# Canis lupus THBS1 – Thrombospondin 1

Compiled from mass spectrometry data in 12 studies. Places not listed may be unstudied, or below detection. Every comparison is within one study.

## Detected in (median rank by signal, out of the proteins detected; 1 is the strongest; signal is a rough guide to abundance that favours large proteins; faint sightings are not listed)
bone [#12 of 110 (1 study)]
mammary tumor [#96 of 2000 (1 study)]
blood plasma [#120 of 220 (1 study)]
endothelial colony-forming cells [#820 of 7200 (1 study)]
cerebrospinal fluid [#370 of 1000 (1 study)]
MDCK cells (Canis lupus familiaris with Influenza A virus) [#810 of 1300 (1 study)]

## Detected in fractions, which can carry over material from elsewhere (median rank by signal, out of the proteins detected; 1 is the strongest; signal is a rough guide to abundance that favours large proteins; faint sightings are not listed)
MDCK cells, extracellular vesicles [#10 of 680 (2 studies, 5 to 15)]
adipose-derived mesenchymal stem cells, culture medium [#52 of 580 (2 studies, 44 to 59)]
blood serum, depleted of abundant proteins [#63 of 370 (1 study)]

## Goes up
cancer-associated stroma vs matched normal stroma, in laser-capture microdissected stroma of canine simple mammary carcinoma tissue: 12x (n=14)